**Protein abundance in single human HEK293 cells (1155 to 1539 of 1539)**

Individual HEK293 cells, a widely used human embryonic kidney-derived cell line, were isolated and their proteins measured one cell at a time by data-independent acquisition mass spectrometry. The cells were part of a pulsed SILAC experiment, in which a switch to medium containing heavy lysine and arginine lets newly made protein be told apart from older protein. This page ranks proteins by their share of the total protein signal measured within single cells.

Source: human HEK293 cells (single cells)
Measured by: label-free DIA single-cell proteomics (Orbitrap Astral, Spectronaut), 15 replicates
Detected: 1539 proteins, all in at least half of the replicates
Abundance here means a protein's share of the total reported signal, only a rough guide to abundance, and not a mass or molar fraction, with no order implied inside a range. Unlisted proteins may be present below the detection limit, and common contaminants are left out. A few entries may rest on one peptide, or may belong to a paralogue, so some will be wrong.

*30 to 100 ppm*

| Gene | Accession | Protein |
| --- | --- | --- |
| ABCD3 | P28288 | ATP-binding cassette sub-family D member 3 |
| ACBD3 | Q9H3P7 | Golgi resident protein GCP60 |
| ACIN1 | Q9UKV3 | Apoptotic chromatin condensation inducer in the nucleus |
| ACOT13 | Q9NPJ3 | Acyl-coenzyme A thioesterase 13 |
| ACTL6A | O96019 | Actin-like protein 6A |
| ADD1 | P35611 | Alpha-adducin |
| ADK | P55263 | Adenosine kinase |
| AGPS | O00116 | Alkyldihydroxyacetonephosphate synthase, peroxisomal |
| AHNAK | Q09666 | Neuroblast differentiation-associated protein AHNAK |
| AKAP12 | Q02952 | A-kinase anchor protein 12 |
| ALDH1B1 | P30837 | Aldehyde dehydrogenase X, mitochondrial |
| AP1B1 | Q10567 | AP-1 complex subunit beta-1 |
| AP2A2 | O94973 | AP-2 complex subunit alpha-2 |
| AP2S1 | P53680 | AP-2 complex subunit sigma |
| AP3B1 | O00203 | AP-3 complex subunit beta-1 |
| AP3D1 | O14617 | AP-3 complex subunit delta-1 |
| ARPC1A | Q92747 | Actin-related protein 2/3 complex subunit 1A |
| ARPC5 | O15511 | Actin-related protein 2/3 complex subunit 5 |
| ARPC5L | Q9BPX5 | Actin-related protein 2/3 complex subunit 5-like protein |
| ATAD1 | Q8NBU5 | Outer mitochondrial transmembrane helix translocase |
| ATP6V1B2 | P21281 | V-type proton ATPase subunit B, brain isoform |
| ATPAF1 | Q5TC12 | ATP synthase mitochondrial F1 complex assembly factor 1 |
| ATXN10 | Q9UBB4 | Ataxin-10 |
| ATXN2L | Q8WWM7 | Ataxin-2-like protein |
| BCAS2 | O75934 | Pre-mRNA-splicing factor SPF27 |
| BID | P55957 | BH3-interacting domain death agonist |
| BOP1 | Q14137 | Ribosome biogenesis protein BOP1 |
| BYSL | Q13895 | Bystin |
| C11orf98 | E9PRG8 | Uncharacterized protein C11orf98 |
| CAPN1 | P07384 | Calpain-1 catalytic subunit |
| CARM1 | Q86X55 | Histone-arginine methyltransferase CARM1 |
| CBX1 | P83916 | Chromobox protein homolog 1 |
| CCAR1 | Q8IX12 | Cell division cycle and apoptosis regulator protein 1 |
| CCDC47 | Q96A33 | PAT complex subunit CCDC47 |
| CDC123 | O75794 | Translation initiation factor eIF2 assembly protein |
| CDC40 | O60508 | Pre-mRNA-processing factor 17 |
| CDC5L | Q99459 | Cell division cycle 5-like protein |
| CDK4 | P11802 | Cyclin-dependent kinase 4 |
| CELF1 | Q92879 | CUGBP Elav-like family member 1 |
| CHMP4B | Q9H444 | Charged multivesicular body protein 4b |
| CIAPIN1 | Q6FI81 | Anamorsin |
| CISD2 | Q8N5K1 | CDGSH iron-sulfur domain-containing protein 2 |
| CLTA | P09496 | Clathrin light chain A |
| CNDP2 | Q96KP4 | Cytosolic non-specific dipeptidase |
| CNN3 | Q15417 | Calponin-3 |
| CNOT1 | A5YKK6 | CCR4-NOT transcription complex subunit 1 |
| COA3 | Q9Y2R0 | Cytochrome c oxidase assembly factor 3 homolog, mitochondrial |
| COPS2 | P61201 | COP9 signalosome complex subunit 2 |
| COPS5 | Q92905 | COP9 signalosome complex subunit 5 |
| COPS6 | Q7L5N1 | COP9 signalosome complex subunit 6 |
| CPOX | P36551 | Oxygen-dependent coproporphyrinogen-III oxidase, mitochondrial |
| CPSF1 | Q10570 | Cleavage and polyadenylation specificity factor subunit 1 |
| CPSF7 | Q8N684 | Cleavage and polyadenylation specificity factor subunit 7 |
| CRK | P46108 | Adapter molecule crk |
| CSNK1A1 | P48729 | Casein kinase I isoform alpha |
| CTTN | Q14247 | Src substrate cortactin |
| CUL1 | Q13616 | Cullin-1 |
| CUL2 | Q13617 | Cullin-2 |
| CYB5B | O43169 | Cytochrome b5 type B |
| CYFIP1 | Q7L576 | Cytoplasmic FMR1-interacting protein 1 |
| CYP51A1 | Q16850 | Lanosterol 14-alpha demethylase |
| CYRIB | Q9NUQ9 | CYFIP-related Rac1 interactor B |
| DCTN1 | Q14203 | Dynactin subunit 1 |
| DDX42 | Q86XP3 | ATP-dependent RNA helicase DDX42 |
| DDX47 | Q9H0S4 | Probable ATP-dependent RNA helicase DDX47 |
| DERL1 | Q9BUN8 | Derlin-1 |
| DIABLO | Q9NR28 | Diablo IAP-binding mitochondrial protein |
| DNAJA3 | Q96EY1 | DnaJ homolog subfamily A member 3, mitochondrial |
| DNMT1 | P26358 | DNA (cytosine-5)-methyltransferase 1 |
| DR1 | Q01658 | Protein Dr1 |
| DTYMK | P23919 | Thymidylate kinase |
| ECH1 | Q13011 | Delta(3,5)-Delta(2,4)-dienoyl-CoA isomerase, mitochondrial |
| ECPAS | Q5VYK3 | Proteasome adapter and scaffold protein ECM29 |
| EDC4 | Q6P2E9 | Enhancer of mRNA-decapping protein 4 |
| EIF2AK2 | P19525 | Interferon-induced, double-stranded RNA-activated protein kinase |
| EIF2B3 | Q9NR50 | Translation initiation factor eIF2B subunit gamma |
| ELAC2 | Q9BQ52 | Zinc phosphodiesterase ELAC protein 2 |
| ELP1 | O95163 | Elongator complex protein 1 |
| EMC1 | Q8N766 | ER membrane protein complex subunit 1 |
| ENOPH1 | Q9UHY7 | Enolase-phosphatase E1 |
| ENSA | O43768 | Alpha-endosulfine |
| ENY2 | Q9NPA8 | Transcription and mRNA export factor ENY2 |
| ERO1A | Q96HE7 | ERO1-like protein alpha |
| ERP44 | Q9BS26 | Endoplasmic reticulum resident protein 44 |
| ESYT1 | Q9BSJ8 | Extended synaptotagmin-1 |
| EXOSC2 | Q13868 | Exosome complex component RRP4 |
| EXOSC3 | Q9NQT5 | Exosome complex component RRP40 |
| EXOSC7 | Q15024 | Exosome complex component RRP42 |
| FAIM | Q9NVQ4 | Fas apoptotic inhibitory molecule 1 |
| FAM50A | Q14320 | Protein FAM50A |
| FAM98A | Q8NCA5 | Protein FAM98A |
| FAM98B | Q52LJ0 | Protein FAM98B |
| FANCI | Q9NVI1 | Fanconi anemia group I protein |
| FKBP10 | Q96AY3 | Peptidyl-prolyl cis-trans isomerase FKBP10 |
| FKBP2 | P26885 | Peptidyl-prolyl cis-trans isomerase FKBP2 |
| FSCN1 | Q16658 | Fascin |
| FUBP3 | Q96I24 | Far upstream element-binding protein 3 |
| FXR1 | P51114 | RNA-binding protein FXR1 |
| G3BP2 | Q9UN86 | Ras GTPase-activating protein-binding protein 2 |
| GALK1 | P51570 | Galactokinase |
| GAPVD1 | Q14C86 | GTPase-activating protein and VPS9 domain-containing protein 1 |
| GCLM | P48507 | Glutamate--cysteine ligase regulatory subunit |
| GEMIN5 | Q8TEQ6 | Gem-associated protein 5 |
| GFM1 | Q96RP9 | Elongation factor G, mitochondrial |
| GGCT | O75223 | Gamma-glutamylcyclotransferase |
| GNPNAT1 | Q96EK6 | Glucosamine 6-phosphate N-acetyltransferase |
| GOT1 | P17174 | Aspartate aminotransferase, cytoplasmic |
| GSR | P00390 | Glutathione reductase, mitochondrial |
| GSTK1 | Q9Y2Q3 | Glutathione S-transferase kappa 1 |
| GSTM2 | P28161 | Glutathione S-transferase Mu 2 |
| GTF2F2 | P13984 | General transcription factor IIF subunit 2 |
| GTPBP1 | O00178 | GTP-binding protein 1 |
| GYS1 | P13807 | Glycogen [starch] synthase, muscle |
| H3C15 | Q71DI3 | Histone H3.2 |
| HCCS | P53701 | Holocytochrome c-type synthase |
| HDAC2 | Q92769 | Histone deacetylase 2 |
| HDHD5 | Q9BXW7 | Haloacid dehalogenase-like hydrolase domain-containing 5 |
| HDLBP | Q00341 | Vigilin |
| HEATR3 | Q7Z4Q2 | HEAT repeat-containing protein 3 |
| HEBP2 | Q9Y5Z4 | Heme-binding protein 2 |
| HIGD1A | Q9Y241 | HIG1 domain family member 1A, mitochondrial |
| HMBS | P08397 | Porphobilinogen deaminase |
| HMGCS1 | Q01581 | Hydroxymethylglutaryl-CoA synthase, cytoplasmic |
| HNRNPUL2 | Q1KMD3 | Heterogeneous nuclear ribonucleoprotein U-like protein 2 |
| HSPBP1 | Q9NZL4 | Hsp70-binding protein 1 |
| HUWE1 | Q7Z6Z7 | E3 ubiquitin-protein ligase HUWE1 |
| IDH3B | O43837 | Isocitrate dehydrogenase [NAD] subunit beta, mitochondrial |
| IMPDH1 | P20839 | Inosine-5'-monophosphate dehydrogenase 1 |
| IRS4 | O14654 | Insulin receptor substrate 4 |
| JPT2 | Q9H910 | Jupiter microtubule associated homolog 2 |
| KCTD12 | Q96CX2 | BTB/POZ domain-containing protein KCTD12 |
| KDELR2 | P33947 | ER lumen protein-retaining receptor 2 |
| KIF11 | P52732 | Kinesin-like protein KIF11 |
| KPNA3 | O00505 | Importin subunit alpha-4 |
| KRR1 | Q13601 | KRR1 small subunit processome component homolog |
| KTN1 | Q86UP2 | Kinectin |
| LAMTOR1 | Q6IAA8 | Ragulator complex protein LAMTOR1 |
| LMAN1 | P49257 | Protein ERGIC-53 |
| LONP1 | P36776 | Lon protease homolog, mitochondrial |
| LRRC40 | Q9H9A6 | Leucine-rich repeat-containing protein 40 |
| LSM2 | Q9Y333 | U6 snRNA-associated Sm-like protein LSm2 |
| LZIC | Q8WZA0 | Protein LZIC |
| MAT2B | Q9NZL9 | Methionine adenosyltransferase 2 subunit beta |
| MCMBP | Q9BTE3 | Mini-chromosome maintenance complex-binding protein |
| METAP1 | P53582 | Methionine aminopeptidase 1 |
| MICOS10 | Q5TGZ0 | MICOS complex subunit MIC10 |
| MLEC | Q14165 | Malectin |
| MORF4L2 | Q15014 | Mortality factor 4-like protein 2 |
| MPI | P34949 | Mannose-6-phosphate isomerase |
| MRPL43 | Q8N983 | Large ribosomal subunit protein mL43 |
| MRPS22 | P82650 | Small ribosomal subunit protein mS22 |
| MRPS23 | Q9Y3D9 | Small ribosomal subunit protein mS23 |
| MRPS27 | Q92552 | Small ribosomal subunit protein mS27 |
| MRPS34 | P82930 | Small ribosomal subunit protein mS34 |
| MTA3 | Q9BTC8 | Metastasis-associated protein MTA3 |
| MTCH1 | Q9NZJ7 | Mitochondrial carrier homolog 1 |
| NAE1 | Q13564 | NEDD8-activating enzyme E1 regulatory subunit |
| NAPA | P54920 | Alpha-soluble NSF attachment protein |
| NCAPG | Q9BPX3 | Condensin complex subunit 3 |
| NCAPH | Q15003 | Condensin complex subunit 2 |
| NCBP1 | Q09161 | Nuclear cap-binding protein subunit 1 |
| NDUFA10 | O95299 | NADH dehydrogenase [ubiquinone] 1 alpha subcomplex subunit 10, mitochondrial |
| NDUFA9 | Q16795 | NADH dehydrogenase [ubiquinone] 1 alpha subcomplex subunit 9, mitochondrial |
| NDUFS1 | P28331 | NADH-ubiquinone oxidoreductase 75 kDa subunit, mitochondrial |
| NDUFS3 | O75489 | NADH dehydrogenase [ubiquinone] iron-sulfur protein 3, mitochondrial |
| NDUFS8 | O00217 | NADH dehydrogenase [ubiquinone] iron-sulfur protein 8, mitochondrial |
| NDUFV1 | P49821 | NADH dehydrogenase [ubiquinone] flavoprotein 1, mitochondrial |
| NDUFV2 | P19404 | NADH dehydrogenase [ubiquinone] flavoprotein 2, mitochondrial |
| NENF | Q9UMX5 | Neudesin |
| NHERF1 | O14745 | Na(+)/H(+) exchange regulatory cofactor NHE-RF1 |
| NHLRC2 | Q8NBF2 | NHL repeat-containing protein 2 |
| NHP2 | Q9NX24 | H/ACA ribonucleoprotein complex subunit 2 |
| NIFK | Q9BYG3 | MKI67 FHA domain-interacting nucleolar phosphoprotein |
| NIP7 | Q9Y221 | 60S ribosome subunit biogenesis protein NIP7 homolog |
| NOC4L | Q9BVI4 | Nucleolar complex protein 4 homolog |
| NOL11 | Q9H8H0 | Nucleolar protein 11 |
| NOMO3/NOMO2 | P69849 | BOS complex subunit NOMO3 |
| NOP14 | P78316 | Nucleolar protein 14 |
| NPLOC4 | Q8TAT6 | Nuclear protein localization protein 4 homolog |
| NSDHL | Q15738 | Sterol-4-alpha-carboxylate 3-dehydrogenase, decarboxylating |
| NT5DC1 | Q5TFE4 | 5'-nucleotidase domain-containing protein 1 |
| NUMA1 | Q14980 | Nuclear mitotic apparatus protein 1 |
| OGA | O60502 | Protein O-GlcNAcase |
| OGFOD1 | Q8N543 | Prolyl 3-hydroxylase OGFOD1 |
| OSGEP | Q9NPF4 | tRNA N6-adenosine threonylcarbamoyltransferase |
| PDCD11 | Q14690 | Protein RRP5 homolog |
| PFDN4 | Q9NQP4 | Prefoldin subunit 4 |
| PFDN5 | Q99471 | Prefoldin subunit 5 |
| PGLS | O95336 | 6-phosphogluconolactonase |
| PGM3 | O95394 | Phosphoacetylglucosamine mutase |
| PGRMC2 | O15173 | Membrane-associated progesterone receptor component 2 |
| PICALM | Q13492 | Phosphatidylinositol-binding clathrin assembly protein |
| PITRM1 | Q5JRX3 | Presequence protease, mitochondrial |
| PLEC | Q15149 | Plectin |
| PMPCA | Q10713 | Mitochondrial-processing peptidase subunit alpha |
| PNN | Q9H307 | Pinin |
| PNO1 | Q9NRX1 | RNA-binding protein PNO1 |
| POLD2 | P49005 | DNA polymerase delta subunit 2 |
| POLDIP3 | Q9BY77 | Polymerase delta-interacting protein 3 |
| POLR1C | O15160 | DNA-directed RNA polymerases I and III subunit RPAC1 |
| POLR2B | P30876 | DNA-directed RNA polymerase II subunit RPB2 |
| PPAN | Q9NQ55 | Suppressor of SWI4 1 homolog |
| PPP6R3 | Q5H9R7 | Serine/threonine-protein phosphatase 6 regulatory subunit 3 |
| PRKAG1 | P54619 | 5'-AMP-activated protein kinase subunit gamma-1 |
| PRKAR2A | P13861 | cAMP-dependent protein kinase type II-alpha regulatory subunit |
| PRPF6 | O94906 | Pre-mRNA-processing factor 6 |
| PRPSAP2 | O60256 | Phosphoribosyl pyrophosphate synthase-associated protein 2 |
| PTCD3 | Q96EY7 | Small ribosomal subunit protein mS39 |
| PTPA | Q15257 | Serine/threonine-protein phosphatase 2A activator |
| PTRHD1 | Q6GMV3 | Putative peptidyl-tRNA hydrolase PTRHD1 |
| PUM3 | Q15397 | Pumilio homolog 3 |
| PUS7 | Q96PZ0 | Pseudouridylate synthase 7 homolog |
| PWP1 | Q13610 | Periodic tryptophan protein 1 homolog |
| PWP2 | Q15269 | Periodic tryptophan protein 2 homolog |
| PYCR1 | P32322 | Pyrroline-5-carboxylate reductase 1, mitochondrial |
| PYCR2 | Q96C36 | Pyrroline-5-carboxylate reductase 2 |
| PYGB | P11216 | Glycogen phosphorylase, brain form |
| RAB6A | P20340 | Ras-related protein Rab-6A |
| RAB6D/RAB6C | Q53S08 | Ras-related protein Rab-6D |
| RAD23A | P54725 | UV excision repair protein RAD23 homolog A |
| RANBP2 | P49792 | E3 SUMO-protein ligase RanBP2 |
| RBM12 | Q9NTZ6 | RNA-binding protein 12 |
| RBM28 | Q9NW13 | RNA-binding protein 28 |
| RBM4 | Q9BWF3 | RNA-binding protein 4 |
| RBM42 | Q9BTD8 | RNA-binding protein 42 |
| RBX1 | P62877 | E3 ubiquitin-protein ligase RBX1 |
| RFC4 | P35249 | Replication factor C subunit 4 |
| RFC5 | P40937 | Replication factor C subunit 5 |
| RNPEP | Q9H4A4 | Aminopeptidase B |
| RO60 | P10155 | RNA-binding protein RO60 |
| RPAP3 | Q9H6T3 | RNA polymerase II-associated protein 3 |
| RPF2 | Q9H7B2 | Ribosome production factor 2 homolog |
| RPL7L1 | Q6DKI1 | Ribosomal protein uL30-like |
| RPS6KA3 | P51812 | Ribosomal protein S6 kinase alpha-3 |
| RRBP1 | Q9P2E9 | Ribosome-binding protein 1 |
| RRP1 | P56182 | Ribosomal RNA processing protein 1 homolog A |
| RRP12 | Q5JTH9 | RRP12-like protein |
| RRP1B | Q14684 | Ribosomal RNA processing protein 1 homolog B |
| RRS1 | Q15050 | Ribosome biogenesis regulatory protein homolog |
| RSU1 | Q15404 | Ras suppressor protein 1 |
| S100A6 | P06703 | Protein S100-A6 |
| SAMM50 | Q9Y512 | Sorting and assembly machinery component 50 homolog |
| SAP30BP | Q9UHR5 | SAP30-binding protein |
| SCAMP3 | O14828 | Secretory carrier-associated membrane protein 3 |
| SEC22B | O75396 | Vesicle-trafficking protein SEC22b |
| SEC23A | Q15436 | Protein transport protein Sec23A |
| SEC23IP | Q9Y6Y8 | SEC23-interacting protein |
| SEC61A1 | P61619 | Protein transport protein Sec61 subunit alpha isoform 1 |
| SEC61B | P60468 | Protein transport protein Sec61 subunit beta |
| SEPTIN9 | Q9UHD8 | Septin-9 |
| SH3GL1 | Q99961 | Endophilin-A2 |
| SLC7A5 | Q01650 | Large neutral amino acids transporter small subunit 1 |
| SMARCA4 | P51532 | SWI/SNF-related matrix-associated actin-dependent regulator of chromatin subfamily A member 4 |
| SMARCC1 | Q92922 | SWI/SNF complex subunit SMARCC1 |
| SMS | P52788 | Spermine synthase |
| SNRNP40 | Q96DI7 | U5 small nuclear ribonucleoprotein 40 kDa protein |
| SNRPC | P09234 | U1 small nuclear ribonucleoprotein C |
| SNX12 | Q9UMY4 | Sorting nexin-12 |
| SNX3 | O60493 | Sorting nexin-3 |
| SNX5 | Q9Y5X3 | Sorting nexin-5 |
| SOAT1 | P35610 | Sterol O-acyltransferase 1 |
| SOD2 | P04179 | Superoxide dismutase [Mn], mitochondrial |
| SON | P18583 | Protein SON |
| SPART | Q8N0X7 | Spartin |
| SPCS2 | Q15005 | Signal peptidase complex subunit 2 |
| SRPK1 | Q96SB4 | SRSF protein kinase 1 |
| STAG2 | Q8N3U4 | Cohesin subunit SA-2 |
| STAU1 | O95793 | Double-stranded RNA-binding protein Staufen homolog 1 |
| SUCLA2 | Q9P2R7 | Succinate--CoA ligase [ADP-forming] subunit beta, mitochondrial |
| SUCLG2 | Q96I99 | Succinate--CoA ligase [GDP-forming] subunit beta, mitochondrial |
| TBCB | Q99426 | Tubulin-folding cofactor B |
| TBCD | Q9BTW9 | Tubulin-specific chaperone D |
| TBCE | Q15813 | Tubulin-specific chaperone E |
| TBL3 | Q12788 | Transducin beta-like protein 3 |
| TCERG1 | O14776 | Transcription elongation regulator 1 |
| TECR | Q9NZ01 | Very-long-chain enoyl-CoA reductase |
| THOC2 | Q8NI27 | THO complex subunit 2 |
| TIAL1 | Q01085 | Nucleolysin TIAR |
| TIGAR | Q9NQ88 | Fructose-2,6-bisphosphatase TIGAR |
| TIMM23 | O14925 | Mitochondrial import inner membrane translocase subunit Tim23 |
| TM9SF2 | Q99805 | Transmembrane 9 superfamily member 2 |
| TMEM263 | Q8WUH6 | Transmembrane protein 263 |
| TNPO3 | Q9Y5L0 | Transportin-3 |
| TP53 | P04637 | Cellular tumor antigen p53 |
| TRAM1 | Q15629 | Translocating chain-associated membrane protein 1 |
| TRAPPC3 | O43617 | Trafficking protein particle complex subunit 3 |
| TRIP13 | Q15645 | Pachytene checkpoint protein 2 homolog |
| TRIR | Q9BQ61 | Telomerase RNA component interacting RNase |
| TSR1 | Q2NL82 | Pre-rRNA-processing protein TSR1 homolog |
| TUBG1 | P23258 | Tubulin gamma-1 chain |
| UBA6 | A0AVT1 | Ubiquitin-like modifier-activating enzyme 6 |
| UCHL5 | Q9Y5K5 | Ubiquitin carboxyl-terminal hydrolase isozyme L5 |
| UFD1 | Q92890 | Ubiquitin recognition factor in ER-associated degradation protein 1 |
| UGP2 | Q16851 | UTP--glucose-1-phosphate uridylyltransferase |
| UHRF1 | Q96T88 | E3 ubiquitin-protein ligase UHRF1 |
| UMPS | P11172 | Uridine 5'-monophosphate synthase |
| UQCR11 | O14957 | Cytochrome b-c1 complex subunit 10 |
| UQCRQ | O14949 | Cytochrome b-c1 complex subunit 8 |
| USP7 | Q93009 | Ubiquitin carboxyl-terminal hydrolase 7 |
| USP9Y | O00507 | Ubiquitin carboxyl-terminal hydrolase 9Y |
| UTP18 | Q9Y5J1 | U3 small nucleolar RNA-associated protein 18 homolog |
| UTP4 | Q969X6 | U3 small nucleolar RNA-associated protein 4 homolog |
| VMP1 | Q96GC9 | Vacuole membrane protein 1 |
| VPS4B | O75351 | Vacuolar protein sorting-associated protein 4B |
| WDR36 | Q8NI36 | WD repeat-containing protein 36 |
| WDR75 | Q8IWA0 | WD repeat-containing protein 75 |
| XPOT | O43592 | Exportin-T |
| YARS2 | Q9Y2Z4 | Tyrosine--tRNA ligase, mitochondrial |
| YKT6 | O15498 | Synaptobrevin homolog YKT6 |
| YTHDF3 | Q7Z739 | YTH domain-containing family protein 3 |
| ZC3H15 | Q8WU90 | Zinc finger CCCH domain-containing protein 15 |
| ZC3HAV1 | Q7Z2W4 | Zinc finger CCCH-type antiviral protein 1 |

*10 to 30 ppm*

| Gene | Accession | Protein name |
| --- | --- | --- |
| AP1M1 | Q9BXS5 | AP-1 complex subunit mu-1 |
| ATP6V1C1 | P21283 | V-type proton ATPase subunit C 1 |
| ATP6V1D | Q9Y5K8 | V-type proton ATPase subunit D |
| ATP6V1F | Q16864 | V-type proton ATPase subunit F |
| CALD1 | Q05682 | Caldesmon |
| CARS1 | P49589 | Cysteine--tRNA ligase, cytoplasmic |
| CCDC43 | Q96MW1 | Coiled-coil domain-containing protein 43 |
| CD2AP | Q9Y5K6 | CD2-associated protein |
| CD81 | P60033 | CD81 antigen |
| CDC27 | P30260 | Cell division cycle protein 27 homolog |
| CGNL1 | Q0VF96 | Cingulin-like protein 1 |
| CHLSN | Q9BRJ6 | Protein cholesin |
| CLPB | Q9H078 | Mitochondrial disaggregase |
| CLUH | O75153 | Clustered mitochondria protein homolog |
| COIL | P38432 | Coilin |
| CTBP2 | P56545 | C-terminal-binding protein 2 |
| DAP3 | P51398 | Small ribosomal subunit protein mS29 |
| DCUN1D5 | Q9BTE7 | DCN1-like protein 5 |
| DDX23 | Q9BUQ8 | Probable ATP-dependent RNA helicase DDX23 |
| DDX54 | Q8TDD1 | ATP-dependent RNA helicase DDX54 |
| DDX56 | Q9NY93 | Probable ATP-dependent RNA helicase DDX56 |
| DENR | O43583 | Density-regulated protein |
| DIAPH1 | O60610 | Protein diaphanous homolog 1 |
| GEMIN4 | P57678 | Gem-associated protein 4 |
| GLMN | Q92990 | Glomulin |
| GPATCH4 | Q5T3I0 | G patch domain-containing protein 4 |
| IARS2 | Q9NSE4 | Isoleucine--tRNA ligase, mitochondrial |
| IFT25 | Q9Y547 | Intraflagellar transport protein 25 homolog |
| LAS1L | Q9Y4W2 | Ribosomal biogenesis protein LAS1L |
| MARCKSL1 | P49006 | MARCKS-related protein |
| MRPL19 | P49406 | Large ribosomal subunit protein bL19m |
| MRPL49 | Q13405 | Large ribosomal subunit protein mL49 |
| MRPS25 | P82663 | Small ribosomal subunit protein mS25 |
| NAA10 | P41227 | N-alpha-acetyltransferase 10 |
| NCKAP1 | Q9Y2A7 | Nck-associated protein 1 |
| NDUFA5 | Q16718 | NADH dehydrogenase [ubiquinone] 1 alpha subcomplex subunit 5 |
| NNT | Q13423 | NAD(P) transhydrogenase, mitochondrial |
| NOP16 | Q9Y3C1 | Nucleolar protein 16 |
| NOSIP | Q9Y314 | Nitric oxide synthase-interacting protein |
| NRAS | P01111 | GTPase NRas |
| NRDC | O43847 | Nardilysin |
| NUCB2 | P80303 | Nucleobindin-2 |
| NUP37 | Q8NFH4 | Nucleoporin Nup37 |
| NUP54 | Q7Z3B4 | Nucleoporin p54 |
| PCYOX1 | Q9UHG3 | Prenylcysteine oxidase 1 |
| POLR2L | P62875 | DNA-directed RNA polymerases I, II, and III subunit RPABC5 |
| PPIL4 | Q8WUA2 | Peptidyl-prolyl cis-trans isomerase-like 4 |
| PPP1R8 | Q12972 | Nuclear inhibitor of protein phosphatase 1 |
| PPP6C | O00743 | Serine/threonine-protein phosphatase 6 catalytic subunit |
| PRIM2 | P49643 | DNA primase large subunit |
| PRKACA | P17612 | cAMP-dependent protein kinase catalytic subunit alpha |
| PRPF3 | O43395 | U4/U6 small nuclear ribonucleoprotein Prp3 |
| PRPSAP1 | Q14558 | Phosphoribosyl pyrophosphate synthase-associated protein 1 |
| RAC1 | P63000 | Ras-related C3 botulinum toxin substrate 1 |
| RBM34 | P42696 | RNA-binding protein 34 |
| RIC8A | Q9NPQ8 | Chaperone Ric-8A |
| RPP30 | P78346 | Ribonuclease P protein subunit p30 |
| RPS19BP1 | Q86WX3 | Active regulator of SIRT1 |
| SEPTIN8 | Q92599 | Septin-8 |
| SLC38A2 | Q96QD8 | Sodium-coupled neutral amino acid symporter 2 |
| SMARCE1 | Q969G3 | SWI/SNF-related matrix-associated actin-dependent regulator of chromatin subfamily E member 1 |
| STX12 | Q86Y82 | Syntaxin-12 |
| TOP2B | Q02880 | DNA topoisomerase 2-beta |
| TOR1AIP1 | Q5JTV8 | Torsin-1A-interacting protein 1 |
| TRMT10C | Q7L0Y3 | tRNA methyltransferase 10 homolog C |
| TUBGCP2 | Q9BSJ2 | Gamma-tubulin complex component 2 |
| UBE2C | O00762 | Ubiquitin-conjugating enzyme E2 C |
| UBE2O | Q9C0C9 | (E3-independent) E2 ubiquitin-conjugating enzyme |
| USP39 | Q53GS9 | Ubiquitin carboxyl-terminal hydrolase 39 |
| WDR12 | Q9GZL7 | Ribosome biogenesis protein WDR12 |
| ZC3H11A | O75152 | Zinc finger CCCH domain-containing protein 11A |
| ZMPSTE24 | O75844 | CAAX prenyl protease 1 homolog |

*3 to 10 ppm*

| Gene | Protein id | Description |
| --- | --- | --- |
| BMS1 | Q14692 | Ribosome biogenesis protein BMS1 homolog |